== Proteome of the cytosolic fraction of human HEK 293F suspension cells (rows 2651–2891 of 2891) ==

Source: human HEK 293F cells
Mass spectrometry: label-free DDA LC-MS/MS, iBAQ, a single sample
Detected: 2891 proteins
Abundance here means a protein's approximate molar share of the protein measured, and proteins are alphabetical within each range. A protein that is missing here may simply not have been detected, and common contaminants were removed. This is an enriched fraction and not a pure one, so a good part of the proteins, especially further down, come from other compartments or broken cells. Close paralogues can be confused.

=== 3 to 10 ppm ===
ANKHD1
AQR
ARFGEF1
ARHGEF1
ARHGEF7
ATP2B1
BAG5
CAMK4
CASC3
CCNK
CHAF1B
CHUK
CPSF1
DDX50
DGCR8
DOCK11
ERCC6L
EXOC2
GCFC2
HERC5
IRAK1
KIF5C/KIF5A
MYO1C
NECTIN2
NUP153
OPTN
OS9
PANK2
PFKFB2
PI4KB
POLR2A
POLR3B
POLR3E
PPP4R1
PPWD1
PRPF40A
PUM2
RASA1
RFC1
RHOT1
ROCK1
RTN4
SEC16A
SON
SPATS2
SPATS2L
STIM1
TJP1
TSC2
TTC27
TTC39A
TTI1
TUBGCP3
TUBGCP4
VIPAS39
VPS51
ZC3H7B
ZCCHC3
ZFYVE16

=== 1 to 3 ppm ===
AGO2
AKAP1
ANAPC1
ANKS1A
ARFGEF2
ARHGAP5
ASH2L
ATL2
BICD2
BLTP2
BMS1
BTAF1
CCDC22
CCDC88A
CDC42BPB
CENPE
CEP290
CHD1L
CKAP2
CRNKL1
CTNNAL1
CTTNBP2NL
CUL9
DCAF6
DDX23
DHX30
DHX34
DHX8
DIAPH3
DICER1
DIP2B
DLG1
DNAJC13
DNMT1
DOCK1
DOCK7
DPH1
DTX3L
DUS2
ECE1
ECT2
EIF4ENIF1
ERAP1
ERCC3
EXOC1
FAF2
FAT1
FIS1
FNDC3A
FOCAD
FRY
FRYL
FYCO1
GAK
GALNT7
GCC2
GLDC
GOLGA3
GOLGB1
GRK2/GRK3
GRK6
GTF3C1
HEATR1
HECA
HECTD3
HELLS
HELZ
HLTF
HTT
IGF1R
INF2
INPPL1
INTS7
IQGAP3
ITCH
ITPR2
JUP
KIF23
KIF4A
KIFC1
LUZP1
MAP1A
MAP3K4
MAP7D3
MARS2
MDC1
MED1
MED23
MED24
MGAT2
MINPP1
MPRIP
MTERF3
MYBBP1A
MYO18A
NAT10
NCOA2
NFKB2
NSUN5
NUP160
NUP188
ORC3
OSBPL1A
P3H3
PBXIP1
PDS5B
PELP1
PEX1
PEX5
PI4KA
PIGO
PLK1
POLRMT
PRRC2B
PTGFRN
PTPMT1
PTPRF
RAB11A
RANBP6
RAPGEF6/RAPGEF2
RBM33
RPAP1
RRP12
RSBN1L
SACS
SALL2
SECISBP2
SGPL1
SH3BP1/BARGIN
SH3D19
SLTM
SMARCAD1
SMG1
SMG7
SNTB2
SPAG5
STAG2
TANC2
TBL3
TFIP11
TGOLN2
THOC2
TJP2
TLK2
UBR2
UBR5
UPF2
USP24
VPS18
VPS35L
WASHC4
WDR3
WDR6
XPO6
XRCC1
XRN1
YES1
ZC3H7A
ZNF598

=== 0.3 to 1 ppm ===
AKAP9
ANK2
ANK3
BCR
DST
DYNC2H1
ITPR3
LNPEP
MDN1
MYCBP2
PDZD8
PIK3C2A
PLEC
PTPN13
SMG5
SYNE1
TARBP1
TNKS1BP1
TOP2A
TTN
USP34
VIRMA

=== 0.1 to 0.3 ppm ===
VPS13C